Protein composition of dog cerebrospinal fluid after abundant-protein depletion (1 to 218 of 1094)

Pooled dog cerebrospinal fluid, collected by cisternal puncture after euthanasia, was passed through a commercial spin kit meant to remove the most abundant serum proteins before digestion. Depletion is intended to reveal less abundant proteins that the dominant ones would otherwise mask.

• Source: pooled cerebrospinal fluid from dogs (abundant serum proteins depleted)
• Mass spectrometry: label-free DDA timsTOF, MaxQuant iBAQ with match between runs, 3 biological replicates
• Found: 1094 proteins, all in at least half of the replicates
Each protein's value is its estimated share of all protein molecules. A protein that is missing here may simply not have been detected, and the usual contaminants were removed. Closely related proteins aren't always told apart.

| rank | gene or accession | protein name | share (ppm) |
| --- | --- | --- | --- |
| 1 | ALB | Albumin | 92000 |
| 2 | PTGDS | Prostaglandin-H2 D-isomerase | 82000 |
| 3 | APOA1 | Apolipoprotein A-I | 62000 |
| 4 | APOE | Apolipoprotein E | 45000 |
| 5 | CLU | Clusterin | 36000 |
| 6 | AGT | Angiotensin 1-10 | 33000 |
| 7 | TF | Beta-1 metal-binding globulin | 31000 |
| 8 | E2RCC8 | Uncharacterized protein | 26000 |
| 9 | APOD | Apolipoprotein D | 24000 |
| 10 | TTR | Transthyretin | 23000 |
| 11 | H9GWR8 | Uncharacterized protein | 21000 |
| 12 | CLEC3B | C-type lectin domain family 3 member B | 20000 |
| 13 | KLK6 | Kallikrein-related peptidase 6 | 18000 |
| 14 | SPP1 | Secreted phosphoprotein 1 | 15000 |
| 15 | GC | Gc-globulin | 13000 |
| 16 | RBP4 | Plasma retinol-binding protein | 12000 |
| 17 | GSN | Actin-depolymerizing factor | 12000 |
| 18 | APOH | Beta-2-glycoprotein 1 | 12000 |
| 19 | C3 | C3-beta-c | 11000 |
| 20 | B2M | Beta-2-microglobulin | 10000 |
| 21 | AHSG | Alpha-2-HS-glycoprotein | 9800 |
| 22 | HP | Haptoglobin | 9600 |
| 23 | LOC607874 | Cystatin domain-containing protein | 9500 |
| 24 | A0A5F4CSF0 | Ig-like domain-containing protein | 9000 |
| 25 | FETUB | Fetuin B | 8600 |
| 26 | FBLN1 | Fibulin-1 | 7500 |
| 27 | SERPINF1 | Serpin family F member 1 | 7400 |
| 28 | SERPING1 | Serpin family G member 1 | 6800 |
| 29 | KNG1 | Kininogen 1 | 6600 |
| 30 | SERPINA3 | SERPIN domain-containing protein | 6100 |
| 31 | NPC2 | NPC intracellular cholesterol transporter 2 | 5800 |
| 32 | A0A5F4CPZ6 | Ig-like domain-containing protein | 5500 |
| 33 | L7N0F2 | Ig-like domain-containing protein | 5200 |
| 34 | APOA2 | Apolipoprotein A-II | 5200 |
| 35 | LUM | Lumican | 4900 |
| 36 | LOC481722 | C4a anaphylatoxin | 4700 |
| 37 | SERPINC1 | Antithrombin-III | 4700 |
| 38 | A0A5F4CBH6 | Ig-like domain-containing protein | 4500 |
| 39 | A0A5F4CSP7 | Ig-like domain-containing protein | 4200 |
| 40 | SPARC | Osteonectin | 4200 |
| 41 | Dkk-3 | Dickkopf 3 homolog | 4100 |
| 42 | PLG | Plasminogen | 4000 |
| 43 | CFH | Uncharacterized protein | 3900 |
| 44 | PCOLCE | Procollagen C-endopeptidase enhancer | 3800 |
| 45 | PCSK1N | Proprotein convertase subtilisin/kexin type 1 inhibitor | 3800 |
| 46 | C7 | Complement C7 | 3600 |
| 47 | A0A5F4CWK7 | Ig-like domain-containing protein | 3600 |
| 48 | HRG | Histidine rich glycoprotein | 3600 |
| 49 | SERPINA1 | Serpin family A member 1 | 3500 |
| 50 | CFB | C3/C5 convertase | 3500 |
| 51 | SPARCL1 | SPARC-like protein 1 | 3500 |
| 52 | P01785 | Ig heavy chain V region MOO | 3400 |
| 53 | ENPP2 | Ectonucleotide pyrophosphatase/phosphodiesterase 2 | 3400 |
| 54 | C1S | Complement C1s | 3100 |
| 55 | A1BG | Alpha-1-B glycoprotein | 3100 |
| 56 | EFEMP1 | EGF containing fibulin extracellular matrix protein 1 | 3000 |
| 57 | H1-4 | H1.4 linker histone, cluster member | 3000 |
| 58 | IGFBP2 | Insulin-like growth factor-binding protein 2 | 2900 |
| 59 | APOA4 | Apolipoprotein A-IV | 2900 |
| 60 | CHGB | Chromogranin B | 2900 |
| 61 | LSAMP | Limbic system associated membrane protein | 2900 |
| 62 | CNTN1 | Contactin 1 | 2800 |
| 63 | C1R | Complement subcomponent C1r | 2800 |
| 64 | LOC100685620 | Alpha-1-acid glycoprotein | 2700 |
| 65 | PEBP4 | Phosphatidylethanolamine binding protein 4 | 2700 |
| 66 | CFI | Complement factor I | 2700 |
| 67 | FBLN5 | Fibulin-5 | 2600 |
| 68 | C1QC | Complement C1q C chain | 2600 |
| 69 | NCAM1 | Neural cell adhesion molecule 1 | 2600 |
| 70 | LRG1 | Leucine rich alpha-2-glycoprotein 1 | 2500 |
| 71 | PLTP | Phospholipid transfer protein | 2400 |
| 72 | CD59 | MAC-inhibitory protein | 2400 |
| 73 | LGALS1 | Galectin | 2300 |
| 74 | SCRG1 | Stimulator of chondrogenesis 1 | 2200 |
| 75 | FAM3C | Protein FAM3C | 2200 |
| 76 | LOC611458 | Uncharacterized protein | 2100 |
| 77 | LOC100855558 | GLOBIN domain-containing protein | 2100 |
| 78 | CANT1 | Galectin-3-binding protein | 1900 |
| 79 | H1-2 | Histone H2B | 1900 |
| 80 | IGFBP7 | Insulin like growth factor binding protein 7 | 1800 |
| 81 | LYZF1 | Lysozyme C, spleen isozyme | 1800 |
| 82 | THY1 | Thy-1 antigen | 1700 |
| 83 | GPX3 | Glutathione peroxidase | 1700 |
| 84 | PRNP | Major prion protein | 1700 |
| 85 | OGN | Mimecan | 1700 |
| 86 | Q7M321 | Plasmin | 1700 |
| 87 | SERPINF2 | Serpin family F member 2 | 1700 |
| 88 | C2 | C3/C5 convertase | 1600 |
| 89 | B4GAT1 | Beta-1,4-glucuronyltransferase 1 | 1600 |
| 90 | PROS1 | Vitamin K-dependent protein S | 1500 |
| 91 | PI16 | Peptidase inhibitor 16 | 1500 |
| 92 | MGP | Matrix Gla protein | 1400 |
| 93 | JCHAIN | Joining chain of multimeric IgA and IgM | 1400 |
| 94 | SERPIND1 | Serpin family D member 1 | 1400 |
| 95 | FN1 | Fibronectin | 1400 |
| 96 | F11 | Prekallikrein | 1300 |
| 97 | FGG | Fibrinogen gamma chain | 1300 |
| 98 | CP | Ceruloplasmin | 1300 |
| 99 | MMP-2 | 72 kDa gelatinase | 1300 |
| 100 | PSAP | Prosaposin | 1200 |
| 101 | CCL23 | SCY domain-containing protein | 1200 |
| 102 | AZGP1 | Alpha-2-glycoprotein 1, zinc-binding | 1200 |
| 103 | FSTL1 | Follistatin like 1 | 1200 |
| 104 | Crsp-3 | Calcitonin receptor-stimulating peptide 3 | 1100 |
| 105 | F2 | Prothrombin | 1100 |
| 106 | J9P9J6 | Uncharacterized protein | 1100 |
| 107 | A0A5F4CA42 | Ig-like domain-containing protein | 1100 |
| 108 | APOC1 | Apolipoprotein C-I | 1100 |
| 109 | SCG5 | C-terminal peptide | 1100 |
| 110 | CST6 | Cystatin E/M | 1100 |
| 111 | TIMP2 | Metalloproteinase inhibitor 2 | 1100 |
| 112 | SELENOP | SelP_N domain-containing protein | 1100 |
| 113 | FOLR1 | Folate_rec domain-containing protein | 1100 |
| 114 | EFEMP2 | EGF containing fibulin extracellular matrix protein 2 | 1000 |
| 115 | NPTX1 | Neuronal pentraxin 1 | 1000 |
| 116 | mif | Macrophage migration inhibitory factor | 1000 |
| 117 | GAS6 | Growth arrest specific 6 | 1000 |
| 118 | ITIH4 | Inter-alpha-trypsin inhibitor heavy chain 4 | 980 |
| 119 | A0A5F4C1S5 | Ig-like domain-containing protein | 970 |
| 120 | 607076 | Monocyte differentiation antigen CD14 | 950 |
| 121 | IGF2 | Insulin-like growth factor II | 930 |
| 122 | SCG3 | Secretogranin III | 930 |
| 123 | DBI | Acyl-CoA-binding protein | 930 |
| 124 | IGHM | Immunoglobulin heavy constant mu | 910 |
| 125 | MFAP5 | Microfibril associated protein 5 | 910 |
| 126 | CTSC | Dipeptidyl peptidase 1 | 900 |
| 127 | AFP | Alpha fetoprotein | 880 |
| 128 | APOC3 | Apolipoprotein C-III | 860 |
| 129 | FGL2 | Fibrinogen like 2 | 860 |
| 130 | ATP6AP2 | ATPase H(+)-transporting lysosomal accessory protein 2 | 860 |
| 131 | NTM | Neurotrimin | 830 |
| 132 | AMBP | Alpha-1-microglobulin | 790 |
| 133 | ITM2B | Integral membrane protein 2 | 790 |
| 134 | PAM | Peptidylglycine alpha-amidating monooxygenase | 750 |
| 135 | ARHGAP45 | Adipsin | 730 |
| 136 | F1PH61 | Ig-like domain-containing protein | 730 |
| 137 | C5NM83 | Chromogranin A | 720 |
| 138 | NRCAM | Neuronal cell adhesion molecule | 720 |
| 139 | NUCB1 | Nucleobindin-1 | 720 |
| 140 | WFIKKN2 | Uncharacterized protein | 710 |
| 141 | PIK3IP1 | Phosphoinositide-3-kinase interacting protein 1 | 710 |
| 142 | C4BPA | Complement component 4 binding protein alpha | 700 |
| 143 | NBL1 | NBL1, DAN family BMP antagonist | 700 |
| 144 | GM2A | GM2 ganglioside activator | 690 |
| 145 | LBP | Lipopolysaccharide-binding protein | 690 |
| 146 | GOT1 | Aspartate aminotransferase | 680 |
| 147 | C1QB | Adiponectin A | 680 |
| 148 | A0A5F4DCY9 | Ig-like domain-containing protein | 680 |
| 149 | CCN3 | Cellular communication network factor 3 | 680 |
| 150 | PEBP1 | Phosphatidylethanolamine-binding protein 1 | 680 |
| 151 | CLSTN1 | Uncharacterized protein | 660 |
| 152 | A0A5F4D2F2 | Ig-like domain-containing protein | 650 |
| 153 | CUTA | CutA divalent cation tolerance homolog | 640 |
| 154 | NELL2 | Neural EGFL like 2 | 600 |
| 155 | PON3 | Paraoxonase | 590 |
| 156 | IGKC | Immunoglobulin kappa constant | 580 |
| 157 | NCAM2 | Neural cell adhesion molecule 2 | 570 |
| 158 | SERPINA5 | SERPIN domain-containing protein | 560 |
| 159 | SST | Somatostatin | 550 |
| 160 | A0A5F4BWC4 | Ig-like domain-containing protein | 540 |
| 161 | IGFBP5 | Insulin-like growth factor-binding protein 5 | 530 |
| 162 | A0A5F4D5I3 | Ig-like domain-containing protein | 530 |
| 163 | VGF | VGF nerve growth factor inducible | 520 |
| 164 | TIMP1 | Metalloproteinase inhibitor 1 | 510 |
| 165 | GAPDH | Glyceraldehyde-3-phosphate dehydrogenase | 500 |
| 166 | CADM3 | Cell adhesion molecule 3 | 500 |
| 167 | J9NZT2 | Ig-like domain-containing protein | 490 |
| 168 | HABP2 | Hyaluronan binding protein 2 | 490 |
| 169 | LY6H | Lymphocyte antigen 6 family member H | 490 |
| 170 | LOC480601 | SCY domain-containing protein | 490 |
| 171 | CD5L | Apoptosis inhibitor of macrophage | 480 |
| 172 | VTN | Vitronectin | 480 |
| 173 | L7N0E7 | Uncharacterized protein | 480 |
| 174 | COL1A1 | Collagen alpha-1(I) chain | 470 |
| 175 | CHI3L1 | Chitinase-3-like protein 1 | 460 |
| 176 | J9P3L5 | Ig-like domain-containing protein | 460 |
| 177 | GSTP1 | GST class-pi | 460 |
| 178 | B7-1 | T-cell co-stimulatory protein B7-1 | 460 |
| 179 | MAN2B1 | Alpha-mannosidase | 460 |
| 180 | CHL1 | Cell adhesion molecule L1 like | 460 |
| 181 | QSOX1 | Sulfhydryl oxidase | 440 |
| 182 | C9 | Complement C9 | 440 |
| 183 | J9P0D4 | Ig-like domain-containing protein | 440 |
| 184 | A0A5F4DAX5 | Ig-like domain-containing protein | 430 |
| 185 | FGB | Fibrinogen beta chain | 430 |
| 186 | A0A5F4DJ18 | Ig-like domain-containing protein | 430 |
| 187 | SMPDL3A | Acid sphingomyelinase-like phosphodiesterase | 430 |
| 188 | RGMA | Repulsive guidance molecule BMP co-receptor a | 420 |
| 189 | APP | Amyloid-beta A4 protein | 420 |
| 190 | HBB | Hemoglobin subunit beta | 410 |
| 191 | MOG | Myelin oligodendrocyte glycoprotein | 410 |
| 192 | GOLM1 | Golgi membrane protein 1 | 400 |
| 193 | ATP6AP1 | ATPase H+ transporting accessory protein 1 | 400 |
| 194 | APLP1 | Amyloid beta precursor like protein 1 | 380 |
| 195 | THBS4 | Thrombospondin 4 | 380 |
| 196 | PDGFA | Platelet-derived growth factor A | 370 |
| 197 | FBLN2 | Fibulin 2 | 370 |
| 198 | DENND5A | DENN domain containing 5A | 350 |
| 199 | SEZ6L2 | Seizure related 6 homolog like 2 | 350 |
| 200 | C5 | Complement C5 | 350 |
| 201 | CALY | Calcyon neuron specific vesicular protein | 340 |
| 202 | VSIG4 | V-set and immunoglobulin domain containing 4 | 340 |
| 203 | OXT | Oxytocin/neurophysin I prepropeptide | 330 |
| 204 | MPZL1 | Myelin protein zero like 1 | 330 |
| 205 | MDH1 | Malate dehydrogenase | 330 |
| 206 | CRTAC1 | Cartilage acidic protein 1 | 320 |
| 207 | RARRES2 | Chemerin | 310 |
| 208 | ENO2 | 2-phospho-D-glycerate hydro-lyase | 310 |
| 209 | MFAP2 | Microfibril associated protein 2 | 310 |
| 210 | EXTL2 | Exostosin like glycosyltransferase 2 | 310 |
| 211 | ALCAM | CD166 antigen | 300 |
| 212 | DAG1 | Dystroglycan 1 | 300 |
| 213 | A0A5F4DGD5 | Ig-like domain-containing protein | 290 |
| 214 | LOC100687463 | C-type lectin domain-containing protein | 290 |
| 215 | VCAM1 | Vascular cell adhesion protein 1 | 290 |
| 216 | TGFBI | Transforming growth factor-beta-induced protein ig-h3 | 290 |
| 217 | ACTB | Actin, cytoplasmic 1 | 280 |
| 218 | J9NYY8 | Ig-like domain-containing protein | 280 |

Albumin is still the most abundant protein, so the serum-protein depletion kit did not fully remove it from canine CSF. The top of the list is otherwise much like untreated CSF, led by prostaglandin-H2 D-isomerase, apolipoproteins, clusterin and transferrin.